**Rpa1 (Replication protein A subunit) in Rattus norvegicus [A0A0G2KAT3]**

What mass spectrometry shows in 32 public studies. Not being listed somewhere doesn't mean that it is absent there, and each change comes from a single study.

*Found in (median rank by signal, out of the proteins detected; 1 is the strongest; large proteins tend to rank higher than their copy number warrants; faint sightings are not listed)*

thymus	no. 230 of 3800 (1 study)
heart primordium	no. 560 of 7200 (1 study)
primitive heart tube	no. 730 of 7100 (1 study)
astrocytes	no. 820 of 3700 (1 study)
RCS cells	no. 870 of 3400 (1 study)
cardiomyocytes	no. 1300 of 5500 (1 study)
cultured neuronal cells	no. 1400 of 6300 (1 study)
PC12 cells	no. 1100 of 3700 (2 studies, 720 to 1400)
INS-1E cells	no. 1800 of 10000 (1 study)
neurointermediate lobe of pituitary	no. 1700 of 7400 (2 studies, 1100 to 2300)
R28 cells	no. 1300 of 4200 (1 study)
medial prefrontal cortex	no. 1400 of 4500 (1 study)
ovary	no. 1100 of 2400 (1 study)
frontal cortex	no. 1900 of 6700 (1 study)
INS-1 cells	no. 1800 of 5000 (1 study)
liver	no. 2200 of 4600 (3 studies, 1600 to 2600)
NR8383 cells	no. 2700 of 6000 (1 study)
left atrium	no. 2700 of 5600 (1 study)
right atrium	no. 2800 of 5700 (1 study)
testis	no. 2800 of 5600 (1 study)
spermatids	no. 2500 of 4200 (1 study)
lung	no. 3400 of 7600 (2 studies, 3200 to 3500)
spermatocytes	no. 2800 of 4300 (1 study)
Sertoli cells	no. 2900 of 4400 (1 study)
heart	no. 3600 of 6700 (1 study)
glomerulus	no. 4100 of 6200 (1 study)
kidney	no. 4500 of 7600 (2 studies)
kidney tubules	no. 4000 of 5900 (1 study)
bone marrow mesenchymal stromal cells	no. 4800 of 7300 (1 study)

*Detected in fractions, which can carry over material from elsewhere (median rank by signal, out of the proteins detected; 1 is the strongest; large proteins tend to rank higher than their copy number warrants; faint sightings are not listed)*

INS-1E cells, cytoplasm	no. 1300 of 6800 (1 study)
L6 myoblasts, membranes	no. 1900 of 6200 (1 study)
INS-1E cells, nucleus	no. 2600 of 9300 (1 study)

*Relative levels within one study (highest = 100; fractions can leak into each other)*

right atrium 100, left atrium 94, right ventricle 36, left ventricle 34
fractions of INS-1E cells: cytoplasm 100, whole 58, nucleus 33, membranes 23

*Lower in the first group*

angiotumoroid (tumor cells plus microvascular fragments) vs tumor cell spheroid [angiotumoroids of primary rat breast tumor cells co-cultured with adipose-derived microvascular fragments in low-attachment culture vs spheroids of primary rat breast tumor cells grown in low-attachment culture]: 2.5× (n=4)
6 days of differentiation vs undifferentiated [primary oligodendrocyte precursor cells from neonatal rat cortex, differentiated in culture]: 2.7× (n=2)

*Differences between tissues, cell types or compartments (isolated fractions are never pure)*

defect callus with scaffold vs contralateral bone, non-diabetic rats, 21 days [femoral bone tissue of rats]: 1.6× lower (n=4)
defect callus with scaffold vs contralateral bone, diabetic rats, 21 days [femoral bone tissue of rats]: 1.8× lower (n=4)
membrane fraction vs total lysate [Rattus norvegicus INS-1E cells]: 3.1× lower (n=3)
nucleus vs total lysate [Rattus norvegicus INS-1E cells]: 1.8× lower (n=3)
left atrium vs left ventricle [heart tissue of rats]: 2.8× higher (n=3)
right atrium vs right ventricle [heart tissue of rats]: 2.7× higher (n=3)
testis vs kidney [Rattus norvegicus]: 3.2× higher (n=4)